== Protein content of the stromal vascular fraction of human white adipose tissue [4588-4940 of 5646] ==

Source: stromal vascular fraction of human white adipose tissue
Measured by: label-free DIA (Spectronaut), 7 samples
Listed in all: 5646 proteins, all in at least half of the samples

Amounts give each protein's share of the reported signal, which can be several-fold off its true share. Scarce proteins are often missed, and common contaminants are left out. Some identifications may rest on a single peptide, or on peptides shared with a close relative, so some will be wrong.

gene_name	protein_id	share (ppm)	detected_in
COX17	Q14061	12	5/7
CSTF3	Q12996	12	6/7
CLEC11A	Q9Y240	12	4/7
DOCK7	Q96N67	12	7/7
NDUFAF2	Q8N183	12	6/7
RBM10	P98175	12	5/7
CDK5	Q00535	12	6/7
PXDC1	Q5TGL8	12	5/7
VTI1A	Q96AJ9	12	5/7
LARP4B	Q92615	12	6/7
NSMCE1	Q8WV22	12	5/7
RALGAPA2	Q2PPJ7	12	5/7
SELENOK	Q9Y6D0	12	5/7
UTP15	Q8TED0	12	6/7
NDUFAF7	Q7L592	12	6/7
SBF1	O95248	12	6/7
ADRA2A	P08913	12	7/7
CDV3	Q9UKY7	12	6/7
TMEM50A	O95807	12	6/7
TMEM104	Q8NE00	12	5/7
GRWD1	Q9BQ67	12	5/7
CFP	P27918	12	5/7
COIL	P38432	12	5/7
TTC1	Q99614	12	6/7
GOSR1	O95249	12	6/7
ARHGEF40	Q8TER5	12	5/7
RBSN	Q9H1K0	12	5/7
PCOLCE	Q15113	12	6/7
CFH	P08603	12	6/7
LSG1	Q9H089	12	5/7
FMNL2	Q96PY5	12	4/7
ZNF148	Q9UQR1	12	6/7
TRIP11	Q15643	11	6/7
OXR1	Q8N573	11	7/7
CPNE8	Q86YQ8	11	7/7
PIP4K2C	Q8TBX8	11	7/7
COG3	Q96JB2	11	5/7
SPAG7	O75391	11	6/7
DHX30	Q7L2E3	11	6/7
PRP4K	Q13523	11	6/7
PNKD	Q8N490	11	7/7
DIS3L2	Q8IYB7	11	5/7
EVL	Q9UI08	11	6/7
RNF20	Q5VTR2	11	6/7
SP1	P08047	11	6/7
DPP9	Q86TI2	11	7/7
RIF1	Q5UIP0	11	4/7
CD109	Q6YHK3	11	6/7
CENPV	Q7Z7K6	11	6/7
ZCCHC8	Q6NZY4	11	7/7
RNF40	O75150	11	6/7
TMEM106B	Q9NUM4	11	6/7
WDR55	Q9H6Y2	11	5/7
MTMR9	Q96QG7	11	7/7
SCYL2	Q6P3W7	11	7/7
TSC22D4	Q9Y3Q8	11	7/7
ANKLE2	Q86XL3	11	6/7
FAU	P62861	11	4/7
SCFD1	Q8WVM8	11	7/7
DAPK3	O43293	11	5/7
MAP4K5	Q9Y4K4	11	6/7
RBM15	Q96T37	11	5/7
KDM3B	Q7LBC6	11	5/7
PFDN5	Q99471	11	5/7
DPF2	Q92785	11	6/7
FOXK1	P85037	11	6/7
BIN3	Q9NQY0	11	6/7
MRPS7	Q9Y2R9	11	7/7
AKT1	P31749	11	7/7
MCMBP	Q9BTE3	11	5/7
GC	P02774	11	6/7
LRMDA	A0A087WWI0	11	7/7
CTSF	Q9UBX1	11	5/7
NHP2	Q9NX24	11	5/7
WTAP	Q15007	11	7/7
BMS1	Q14692	11	5/7
NDE1	Q9NXR1	11	5/7
F8A1	P23610	11	7/7
RABEPK	Q7Z6M1	11	6/7
HNRNPA1L2	Q32P51	11	5/7
GALNS	P34059	11	7/7
CAP2	P40123	11	6/7
CHMP7	Q8WUX9	11	5/7
TMEM165	Q9HC07	11	6/7
ABAT	P80404	11	7/7
SDF4	Q9BRK5	11	6/7
PANK4	Q9NVE7	11	5/7
PNPLA2	Q96AD5	11	7/7
PELO	Q9BRX2	11	5/7
P4HA2	O15460	11	5/7
CREBBP	Q92793	11	6/7
LAMA3	Q16787	11	5/7
GOLM2	Q6P4E1	11	6/7
QRICH1	Q2TAL8	11	5/7
HS3ST3B1/HS3ST3A1	Q9Y662	11	4/7
HSCB	Q8IWL3	11	6/7
BOK	Q9UMX3	11	7/7
EIF1AD	Q8N9N8	11	5/7
NME4	O00746	11	7/7
COL21A1	Q96P44	11	5/7
RAB3IL1	Q8TBN0	11	5/7
RBM28	Q9NW13	11	4/7
LIG4	P49917	11	5/7
DCAF11	Q8TEB1	11	6/7
TCP11L1	Q9NUJ3	11	6/7
LYAR	Q9NX58	11	6/7
PDE6D	O43924	11	5/7
ZFR	Q96KR1	11	7/7
ANAPC1	Q9H1A4	11	5/7
MAP7D1	Q3KQU3	11	7/7
COL8A1	P27658	11	5/7
NUDT1	P36639	11	6/7
L2HGDH	Q9H9P8	11	7/7
ZFYVE16	Q7Z3T8	11	5/7
FAM210A	Q96ND0	11	5/7
FAM98A	Q8NCA5	11	4/7
BAG1	Q99933	11	7/7
RAPGEF1	Q13905	11	5/7
PTEN	P60484	11	5/7
EPN1	Q9Y6I3	11	7/7
MRAS	O14807	11	6/7
SRCAP	Q6ZRS2	11	6/7
LOXL1	Q08397	11	4/7
BICD2	Q8TD16	11	6/7
SEC11C	Q9BY50	11	4/7
GALNT12	Q8IXK2	11	5/7
HEATR5A	Q86XA9	11	6/7
PPP3CC	P48454	11	6/7
FBXO22	Q8NEZ5	11	4/7
TXNIP	Q9H3M7	11	5/7
HRAS	P01112	11	4/7
CADM2	Q8N3J6	11	4/7
ARFGAP1	Q8N6T3	11	6/7
PFDN2	Q9UHV9	11	4/7
FBN2	P35556	11	6/7
YIPF5	Q969M3	11	7/7
SLAIN2	Q9P270	11	5/7
CDK9	P50750	11	5/7
TXLNG	Q9NUQ3	11	5/7
CCDC25	Q86WR0	11	7/7
PYCR2	Q96C36	11	5/7
CDC42EP1	Q00587	11	5/7
CASP3	P42574	10	7/7
SRA1	Q9HD15	10	6/7
ZMIZ1	Q9ULJ6	10	6/7
NME6	O75414	10	7/7
TMEM70	Q9BUB7	10	6/7
FRMD8	Q9BZ67	10	5/7
IFIT2	P09913	10	7/7
SERPINB10	P48595	10	6/7
ARID1B	Q8NFD5	10	6/7
HELZ2	Q9BYK8	10	5/7
FAM234A	Q9H0X4	10	7/7
TSC22D1	Q15714	10	5/7
PTPRG	P23470	10	5/7
GULP1	Q9UBP9	10	5/7
ATG12	O94817	10	6/7
SLC2A4	P14672	10	4/7
CHD2	O14647	10	6/7
ARHGAP29	Q52LW3	10	5/7
DIMT1	Q9UNQ2	10	5/7
GPAT3	Q53EU6	10	7/7
TRAFD1	O14545	10	6/7
DNAJB12	Q9NXW2	10	5/7
AKAP13	Q12802	10	7/7
MRPL55	Q7Z7F7	10	7/7
URI1	O94763	10	4/7
WDR37	Q9Y2I8	10	6/7
FLAD1	Q8NFF5	10	6/7
PRRC2A	P48634	10	5/7
C19orf25	Q9UFG5	10	6/7
TRIO	O75962	10	7/7
LLGL1	Q15334	10	7/7
RMDN2	Q96LZ7	10	5/7
RAB11FIP5	A0A1B0GTL5	10	6/7
GOLGA5	Q8TBA6	10	5/7
PACS2	Q86VP3	10	5/7
EMG1	Q92979	10	6/7
RNASEH2A	O75792	10	5/7
VPS41	P49754	10	7/7
GALK2	Q01415	10	6/7
FHIP2A	Q5W0V3	10	6/7
DNAJC7	Q99615	10	7/7
OARD1	Q9Y530	10	6/7
B3GAT3	O94766	10	6/7
IGBP1	P78318	10	6/7
NAV1	Q8NEY1	10	5/7
KLHL22	Q53GT1	10	5/7
PIP4P1	Q86T03	10	6/7
PLCB1	Q9NQ66	10	5/7
DHX29	Q7Z478	10	5/7
MINK1	Q8N4C8	10	4/7
ACHE	P22303	10	4/7
ALG3	Q92685	10	5/7
SAMD4B	Q5PRF9	10	5/7
TMUB1	Q9BVT8	10	5/7
TAF9/TAF9B	Q16594	10	4/7
CA5B	Q9Y2D0	10	6/7
WDR46	O15213	10	5/7
MRPS5	P82675	10	7/7
CHLSN	Q9BRJ6	10	7/7
TERF2	Q15554	10	5/7
XPO5	Q9HAV4	10	7/7
VIRMA	Q69YN4	10	7/7
DNPH1	O43598	10	5/7
SPG7	Q9UQ90	10	4/7
WDR13	Q9H1Z4	9.9	6/7
TTC39C	Q8N584	9.9	5/7
UBR1	Q8IWV7	9.9	6/7
BAIAP2	Q9UQB8	9.9	5/7
SNX7	Q9UNH6	9.9	5/7
PPP4R2	Q9NY27	9.9	7/7
MANBAL	Q9NQG1	9.9	7/7
IRAG1	Q9Y6F6	9.9	6/7
NACC1	Q96RE7	9.8	6/7
CRTC1	Q6UUV9	9.8	5/7
NCBP2	P52298	9.8	4/7
PAWR	Q96IZ0	9.8	6/7
GTPBP3	Q969Y2	9.8	6/7
DGKA	P23743	9.8	5/7
USP19	O94966	9.8	6/7
ARFGEF2	Q9Y6D5	9.8	5/7
COX14	Q96I36	9.7	6/7
AARSD1	Q9BTE6	9.7	6/7
SMAD5	Q99717	9.7	4/7
MDN1	Q9NU22	9.7	6/7
WAPL	Q7Z5K2	9.7	5/7
EXOSC4	Q9NPD3	9.7	5/7
AASDHPPT	Q9NRN7	9.7	6/7
TUT7	Q5VYS8	9.7	6/7
GPHN	Q9NQX3	9.7	6/7
VPS52	Q8N1B4	9.7	5/7
YTHDC1	Q96MU7	9.7	6/7
LIN7A	O14910	9.7	7/7
RBM7	Q9Y580	9.7	6/7
BAG3	O95817	9.7	7/7
NUDT9	Q9BW91	9.7	5/7
ANAPC5	Q9UJX4	9.7	5/7
ABCF2	Q9UG63	9.7	6/7
STK3	Q13188	9.7	4/7
NT5DC2	Q9H857	9.7	5/7
NELFB	Q8WX92	9.6	6/7
TRIP12	Q14669	9.6	7/7
PPP6R2	O75170	9.6	6/7
SRP19	P09132	9.6	6/7
ADO	Q96SZ5	9.6	5/7
OTUD6B	Q8N6M0	9.6	5/7
LZTFL1	Q9NQ48	9.6	5/7
PLK1	P53350	9.6	5/7
INTS10	Q9NVR2	9.6	6/7
GDAP1	A0A6Q8PEX8	9.6	5/7
TMEM201	Q5SNT2	9.6	5/7
HSD3B7	Q9H2F3	9.6	5/7
LARP7	Q4G0J3	9.6	7/7
BTN3A2	P78410	9.6	5/7
WDR48	Q8TAF3	9.6	7/7
ZFP36L1	Q07352	9.6	5/7
FGD3	Q5JSP0	9.6	6/7
EGFL7	Q9UHF1	9.6	6/7
PEX5	P50542	9.5	4/7
NELFA	Q9H3P2	9.5	7/7
DHRSX	Q8N5I4	9.5	7/7
TATDN3	Q17R31	9.5	5/7
ZNF638	Q14966	9.5	6/7
MCRIP1	C9JLW8	9.5	4/7
ARB2A	Q8WUF8	9.5	4/7
TOR1AIP2	Q8NFQ8	9.5	7/7
INTS11	Q5TA45	9.5	6/7
ZNF22	P17026	9.5	6/7
COG5	Q9UP83	9.5	5/7
POFUT2	Q9Y2G5	9.5	5/7
DPP8	Q6V1X1	9.5	5/7
PLXNA2	O75051	9.4	6/7
SERPINE2	P07093	9.4	5/7
SNX21	Q969T3	9.4	5/7
CDH24	Q86UP0	9.4	4/7
NAT14	Q8WUY8	9.4	4/7
GRSF1	Q12849	9.4	6/7
MSRB2	Q9Y3D2	9.4	5/7
SPAST	Q9UBP0	9.4	4/7
EP300	Q09472	9.4	5/7
WDR70	Q9NW82	9.4	5/7
AGAP3	Q96P47	9.4	5/7
METTL9	Q9H1A3	9.4	4/7
TRMT6	Q9UJA5	9.4	7/7
DHRS9	Q9BPW9	9.4	4/7
CYP4X1	Q8N118	9.3	6/7
CHST14	Q8NCH0	9.3	5/7
ZC3H18	Q86VM9	9.3	5/7
DIDO1	Q9BTC0	9.3	5/7
COMTD1	Q86VU5	9.3	4/7
NF1	P21359	9.3	5/7
OSBPL6	Q9BZF3	9.3	4/7
MRPS12	O15235	9.3	4/7
GATB	O75879	9.3	6/7
CLUH	A0A494C0R8	9.3	6/7
ARMC8	Q8IUR7	9.3	4/7
TBC1D23	Q9NUY8	9.2	4/7
GGCX	P38435	9.2	6/7
FBLIM1	Q8WUP2	9.2	5/7
TBC1D22A	Q8WUA7	9.2	6/7
ATRX	P46100	9.2	6/7
BRCC3	P46736	9.2	7/7
MOCS2	O96007	9.2	5/7
GLIPR1	P48060	9.2	4/7
DHX36	Q9H2U1	9.2	5/7
ABCD2	Q9UBJ2	9.2	5/7
HEATR1	Q9H583	9.2	7/7
CD300A	Q9UGN4	9.2	6/7
ARHGEF15	O94989	9.2	5/7
STAT2	P52630	9.1	5/7
HSPB8	Q9UJY1	9.1	4/7
C18orf32	Q8TCD1	9.1	7/7
PLEKHA5	Q9HAU0	9.1	5/7
RPTOR	Q8N122	9.1	5/7
IFIH1	Q9BYX4	9.1	5/7
CNOT2	Q9NZN8	9.1	6/7
C1S	P09871	9.1	5/7
SOAT1	P35610	9.1	5/7
MRPS30	Q9NP92	9.1	5/7
HECW2	Q9P2P5	9.1	4/7
ATP6V0A2	Q9Y487	9.1	5/7
PXMP2	Q9NR77	9.1	5/7
OSTM1	Q86WC4	9	5/7
TRIM5	Q9C035	9	6/7
EDC3	Q96F86	9	7/7
RCC1L	Q96I51	9	6/7
CXCR2	P25025	9	5/7
HEXIM1	O94992	9	4/7
TEP1	Q99973	9	5/7
AGO3	Q9H9G7	9	5/7
SAP130	Q9H0E3	9	7/7
DCUN1D5	Q9BTE7	9	4/7
METTL13	Q8N6R0	8.9	6/7
HMG20A	Q9NP66	8.9	6/7
NUP43	Q8NFH3	8.9	5/7
SMNDC1	O75940	8.9	5/7
EIF2D	P41214	8.9	6/7
GLT8D1	Q68CQ7	8.9	4/7
UTP23	Q9BRU9	8.9	5/7
CTDP1	Q9Y5B0	8.9	5/7
ATF2	P15336	8.9	5/7
TMEM143	Q96AN5	8.9	5/7
UBE2Q1	Q7Z7E8	8.9	6/7
UNC93B1	Q9H1C4	8.9	5/7
LSM12	Q3MHD2	8.9	6/7
IPO4	Q8TEX9	8.9	6/7
THOC6	Q86W42	8.9	6/7
APTX	Q7Z2E3	8.8	7/7
AXL	P30530	8.8	4/7
MAPKAPK3	Q16644	8.8	6/7
TLE1/TLE4	Q04724	8.8	4/7
TCEAL3	Q969E4	8.8	7/7